# Proteome of control human A375 melanoma cells [1-249 of 5999]

A375 is a widely used human cutaneous melanoma cell line. These control cells were lysed in urea and profiled with TMT-labelled quantitative proteomics. They served as the baseline in a study of PLEKHA4, a pleckstrin homology domain protein reported to support melanoma cell proliferation and MAPK signalling.

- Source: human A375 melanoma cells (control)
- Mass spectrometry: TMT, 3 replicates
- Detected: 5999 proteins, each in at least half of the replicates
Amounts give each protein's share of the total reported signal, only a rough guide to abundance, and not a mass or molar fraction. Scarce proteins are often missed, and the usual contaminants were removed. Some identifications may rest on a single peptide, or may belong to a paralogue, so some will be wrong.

AHNAK: 12000 ppm; HEL113: 6800 ppm; PRKDC: 4600 ppm; LMNA: 4500 ppm; CLTC: 3600 ppm; HEL-S-89n: 3100 ppm; MYH9: 3100 ppm; GAPDH: 3000 ppm; HEL-S-68p: 2900 ppm; DYNC1H1: 2800 ppm; MYOF: 2600 ppm; MACF1: 2600 ppm; EEF2: 2400 ppm; FASN: 2400 ppm; HSP90B1: 2400 ppm; PLEC: 2400 ppm.
hCG_1991735: 2300 ppm; ANXA2: 2300 ppm; SPTBN1: 2300 ppm; LDHA: 2300 ppm; TLN1: 2300 ppm; HSPD1: 2200 ppm; EL52: 2200 ppm; Stress-70 protein, mitochondrial (B7Z4V2): 2100 ppm; LRPPRC: 2100 ppm; TKT: 2000 ppm; SNRNP200: 2000 ppm; DHX9: 2000 ppm; HIST1H4J: 2000 ppm; ATP2A2: 2000 ppm; P4HB: 1900 ppm; EPRS1: 1900 ppm.
PRPF8: 1900 ppm; UBA1: 1900 ppm; ERP70: 1900 ppm; HEL-S-87p: 1900 ppm; VCP: 1900 ppm; HNRNPU: 1800 ppm; HEL-S-17: 1800 ppm; XRCC6: 1800 ppm; ATP1A1: 1800 ppm; NCL: 1800 ppm; HEL2: 1800 ppm; XRCC5: 1700 ppm; NPM1: 1700 ppm; HEL-S-49: 1600 ppm; Stress-induced-phosphoprotein 1 (A8K690): 1600 ppm; Poly [ADP-ribose] polymerase (B4E0E1): 1600 ppm.
HSP90AB1: 1600 ppm; ATP5F1A: 1600 ppm; KTN1: 1600 ppm; HEL-S-100n: 1600 ppm; HYOU1: 1600 ppm; CCT8: 1500 ppm; MDH2: 1500 ppm; HNRNPA2B1: 1500 ppm; H2BC18: 1500 ppm; ANPEP: 1500 ppm; ACTN1: 1500 ppm; DDX21: 1500 ppm; VCL: 1400 ppm; GCN1: 1400 ppm; HEL-S-269: 1400 ppm; LMNB1: 1400 ppm.
TAGLN2: 1400 ppm; COPA: 1400 ppm; ACLY: 1400 ppm; SF3B1: 1400 ppm; PRDX1: 1400 ppm; CCT7: 1400 ppm; ANXA1: 1400 ppm; HSPA4: 1300 ppm; YWHAZ: 1300 ppm; SUPT16H: 1300 ppm; Galectin (A0A384MR27): 1300 ppm; TPR: 1300 ppm; DHX15: 1300 ppm; T-complex protein 1 subunit epsilon (Q9BU08): 1300 ppm; DDB1: 1300 ppm; CSPG4: 1300 ppm.
HADHA: 1300 ppm; NES: 1300 ppm; CANX: 1300 ppm; CAND1: 1200 ppm; IARS1: 1200 ppm; HSPH1: 1200 ppm; LDHB: 1200 ppm; cDNA FLJ75526, highly similar to Homo sapiens proliferation-associated 2G4, 38kDa (PA2G4), mRNA (A8K6Y1): 1200 ppm; DDX46: 1200 ppm; Exportin-2 (A0A384NKW7): 1200 ppm; HEL-S-15: 1200 ppm; TCP1: 1200 ppm; MSN: 1200 ppm; SND1: 1200 ppm; COPB1: 1100 ppm; MKI67: 1100 ppm.
RPL3: 1100 ppm; TRIM28: 1100 ppm; RPS3: 1100 ppm; SMC1L1: 1100 ppm; GPI: 1100 ppm; HEL-S-271: 1100 ppm; PFN1: 1100 ppm; RPL4: 1100 ppm; HNRNPUL2: 1100 ppm; MAP1B: 1100 ppm; IMPDH2: 1100 ppm; AARS1: 1100 ppm; CAD: 1100 ppm; SF3B3: 1100 ppm; cDNA, FLJ94440, highly similar to Homo sapiens chaperonin containing TCP1, subunit 6A (zeta 1)(CCT6A), mRNA (B2R9K8): 1100 ppm; HEL-S-39: 1100 ppm.
threonine--tRNA ligase (Q53GX7): 1100 ppm; CKAP4: 1100 ppm; ACTB: 1100 ppm; HDLBP: 1100 ppm; CAP1: 1100 ppm; Epididymis secretory sperm binding protein (A0A384N6C7): 1100 ppm; PSMD1: 1000 ppm; MATR3: 1000 ppm; eIF3a: 1000 ppm; CHD4: 1000 ppm; FSCN1: 1000 ppm; TUFM: 1000 ppm; cDNA FLJ56425, highly similar to Very-long-chain specific acyl-CoAdehydrogenase, mitochondrial (B4DEA8): 1000 ppm; MVP: 990 ppm; T-complex protein 1 subunit gamma (Q59H77): 990 ppm; MYBBP1A: 990 ppm.
YARS: 980 ppm; DDX3X: 970 ppm; VDAC2: 970 ppm; RANBP2: 970 ppm; USP7: 960 ppm; CKAP5: 950 ppm; RPL17: 940 ppm; EEA1: 940 ppm; RPS4X: 940 ppm; PDCD11: 930 ppm; ITGB1: 930 ppm; PCNA: 920 ppm; MYH10: 920 ppm; PGAM1: 920 ppm; MTREX: 920 ppm; GMP synthase (glutamine-hydrolyzing) (A0A140VJK6): 920 ppm.
ADAR: 910 ppm; PDIA6: 910 ppm; ANXA5: 910 ppm; LARS1: 900 ppm; RPN1: 900 ppm; ILF2: 900 ppm; CTNNA1: 890 ppm; MTHFD1: 890 ppm; NASP: 890 ppm; PAICS: 880 ppm; Epididymis secretory sperm binding protein (A0A384N5Z8): 880 ppm; LRP1: 880 ppm; DDX1: 870 ppm; EEF1G: 870 ppm; COPG1: 870 ppm; RACK1: 870 ppm.
RPL7A: 860 ppm; HSPA1B: 860 ppm; SERBP1: 860 ppm; WARS: 860 ppm; SF3B2: 860 ppm; HNRNPM: 860 ppm; UPF1: 850 ppm; Glucosidase 2 subunit beta (B4DJQ5): 850 ppm; RUVBL1: 850 ppm; SF3A1: 850 ppm; RUVBL2: 840 ppm; CD109: 840 ppm; RAB7A: 840 ppm; SLC3A2: 840 ppm; RARS1: 840 ppm; RPSA: 840 ppm.
SHMT2: 840 ppm; C1QBP: 820 ppm; PLOD1: 820 ppm; HEL-S-128m: 820 ppm; DNMT1: 820 ppm; TXNRD1: 820 ppm; RECQL: 820 ppm; FKBP4: 820 ppm; RPL7: 810 ppm; GLUD1: 810 ppm; U5-116KD: 810 ppm; FAM62A: 810 ppm; AK2: 810 ppm; TOP1: 810 ppm; TNKS1BP1: 810 ppm; Epididymis secretory sperm binding protein (A0A384NPW1): 810 ppm.
SERPINH1: 810 ppm; HEL-S-47e: 800 ppm; EIF4G1: 800 ppm; PPIA: 800 ppm; RRP12: 790 ppm; RPN2: 790 ppm; COPB2: 780 ppm; SMC2: 780 ppm; GARS1: 780 ppm; HCFC1: 770 ppm; NPEPPS: 770 ppm; STRAP: 770 ppm; LONP1: 770 ppm; WDR1: 770 ppm; LAMB1: 770 ppm; EIF3B: 760 ppm.
MSH2: 760 ppm; SSRP1: 750 ppm; GART: 750 ppm; UGGT1: 750 ppm; MAP4: 750 ppm; LRRC59: 750 ppm; ACOT7: 750 ppm; PSMD2: 750 ppm; cDNA, FLJ94136, highly similar to Homo sapiens synaptotagmin binding, cytoplasmic RNA interacting protein (SYNCRIP), mRNA (B2R8Z8): 750 ppm; CSDE1: 750 ppm; CCT4: 750 ppm; CEMIP2: 740 ppm; GSTP1: 740 ppm; PSMD3: 740 ppm; ECPAS: 730 ppm; PTBP1: 730 ppm.
DDX5: 730 ppm; MCM3: 730 ppm; GLG1: 730 ppm; RPS3A: 730 ppm; NOP58: 730 ppm; C9orf88: 720 ppm; ITPR3: 720 ppm; PGM1: 720 ppm; Calpastatin (B7Z5T9): 720 ppm; DARS1: 720 ppm; RPL23: 710 ppm; HK2: 710 ppm; PFKP: 710 ppm; PLOD3: 700 ppm; SRPRA: 700 ppm; KIF5B: 700 ppm.
RANBP5: 700 ppm; PSMC3: 700 ppm; SPAG9: 690 ppm; IPO7: 690 ppm; RSL1D1: 690 ppm; GOLGA4: 690 ppm; RPS8: 690 ppm; MSH6: 690 ppm; 26S proteasome regulatory subunit 7 (A0A140VK70): 690 ppm.

Values are each protein's share of total intensity, not absolute amounts. The most intense proteins include large scaffolding and cytoskeletal proteins (AHNAK, plectin, MACF1, spectrin, talin), along with vimentin, the intermediate filament typical of melanoma and other mesenchymal-like cells. Glycolytic enzymes (GAPDH, phosphoglycerate kinase, aldolase, enolase, triosephosphate isomerase, lactate dehydrogenase A) and ER chaperones (GRP78, endoplasmin, protein disulfide-isomerases) are also prominent. Summed peptide intensity tends to favour very large proteins, so the order at the top reflects size as well as copy number, and several entries carry uninformative database names.